Chaetomium thermophilum CTHT_0061710 Arsenite translocating ATPase-like protein [G0SFE0]

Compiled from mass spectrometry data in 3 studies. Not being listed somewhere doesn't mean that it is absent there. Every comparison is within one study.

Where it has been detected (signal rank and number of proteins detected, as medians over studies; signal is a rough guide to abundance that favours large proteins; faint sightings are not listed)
cultured cells [#460 of 5000 (1 study)]
mycelium [#1000 of 3700 (1 study)]

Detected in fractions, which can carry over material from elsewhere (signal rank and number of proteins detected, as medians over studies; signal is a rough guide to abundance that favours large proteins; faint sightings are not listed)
cultured cells, high-molecular-weight SEC fractions [#660 of 3000 (1 study)]